# Homo sapiens AMIGO1 Amphoterin-induced protein 1

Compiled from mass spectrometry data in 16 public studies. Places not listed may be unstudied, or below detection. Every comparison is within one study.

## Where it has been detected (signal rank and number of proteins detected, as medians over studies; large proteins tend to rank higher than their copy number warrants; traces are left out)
- iPSC-derived dopaminergic neurons; rank 1700 of 8800 (1 study)
- dentate gyrus; rank 2000 of 4900 (1 study)
- mesangial cells; rank 2400 of 6800 (1 study)
- temporal cortex; rank 2800 of 4800 (2 studies, 2700 to 3000)
- prefrontal cortex; rank 4500 of 8500 (1 study)
- white matter; rank 4000 of 6900 (1 study)
- induced neurons; rank 4700 of 8100 (2 studies, 4100 to 5300)
- D283 Med cells; rank 6600 of 9600 (1 study)

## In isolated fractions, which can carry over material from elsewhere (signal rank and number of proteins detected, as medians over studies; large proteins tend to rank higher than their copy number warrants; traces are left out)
- angular gyrus, sarkosyl-insoluble fraction; rank 1900 of 7500 (1 study)

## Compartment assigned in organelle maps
- plasma membrane; iNeurons

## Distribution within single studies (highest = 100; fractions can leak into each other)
- SUM149PT cells 100, MCF7 cells 79, MDA-MB-157 cells 75, BT-20 cells 71, down to HCC1143 cells 31

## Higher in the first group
- day 1 vs day 0 of neuronal differentiation [H9 human embryonic stem cells differentiating into induced neurons by NGN2 induction]: 1.4x (n=2)
- day 2 vs day 0 of neuronal differentiation [H9 human embryonic stem cells differentiating into induced neurons by NGN2 induction]: 1.5x (n=2)
- day 4 vs day 0 of neuronal differentiation [H9 human embryonic stem cells differentiating into induced neurons by NGN2 induction]: 1.8x (n=2)
- day 6 vs day 0 of neuronal differentiation [H9 human embryonic stem cells differentiating into induced neurons by NGN2 induction]: 3.8x (n=2); this study has 3 more such comparisons
- day 10 of neuronal differentiation vs undifferentiated iPSCs [human KOLF2.1J iPSCs differentiated into neurons in culture]: quantified only in day 10 (n=5)
- day 14 of neuronal differentiation vs undifferentiated iPSCs [human KOLF2.1J iPSCs differentiated into neurons in culture]: quantified only in day 14 (n=5)
- day 21 of neuronal differentiation vs undifferentiated iPSCs [human KOLF2.1J iPSCs differentiated into neurons in culture]: quantified only in day 21 (n=5)
- day 28 of neuronal differentiation vs undifferentiated iPSCs [human KOLF2.1J iPSCs differentiated into neurons in culture]: quantified only in day 28 (n=5)

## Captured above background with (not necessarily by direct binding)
- biotinylated glycoproteins vs non-biotinylated background, parental cells [cell surface of human 293T cells]: quantified only in PAR surface (n=4)

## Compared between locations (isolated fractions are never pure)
- membrane/organelle fraction vs cytosol, resting cells [Homo sapiens CD4+ T cells]: 1.6x higher (n=3)

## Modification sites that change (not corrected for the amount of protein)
- T469 phosphorylation (Q86WK6): 10% serum (10 min) vs untreated [human MIA PaCa-2 cells]: 32x lower (n=4)